CBM20 domain-containing protein (CHLRE_09g394473v5), Chlamydomonas reinhardtii

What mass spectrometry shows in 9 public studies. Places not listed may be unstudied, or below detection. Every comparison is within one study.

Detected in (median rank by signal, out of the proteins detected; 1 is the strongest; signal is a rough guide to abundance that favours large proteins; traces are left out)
cultured cells  #1600 of 3600 (7 studies, 490 to 4900)

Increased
very low CO2 (24 h) vs high CO2, in wild type, in Chlamydomonas reinhardtii CC-4349 cells grown photoautotrophically: 13x (n=6)
very low CO2 (24 h) vs high CO2, in CP12 deletion mutant, in Chlamydomonas reinhardtii CC-4349 cells grown photoautotrophically: 3.9x (n=6)

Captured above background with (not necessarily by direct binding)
uL5c-HA pull-down vs untagged control, both at 25 °C, in anti-HA pull-downs of plastid ribosomes (uL5c-HA) from Chlamydomonas reinhardtii CC-1690 cells vs anti-HA pull-downs from Chlamydomonas reinhardtii CC-1690 cells without HA-tagged protein: 8.6x (n=3)
uL5c-HA pull-down vs untagged control, both after 180 min at 40 °C, in anti-HA pull-downs of plastid ribosomes (uL5c-HA) from Chlamydomonas reinhardtii CC-1690 cells vs anti-HA pull-downs from Chlamydomonas reinhardtii CC-1690 cells without HA-tagged protein: 65x (n=3)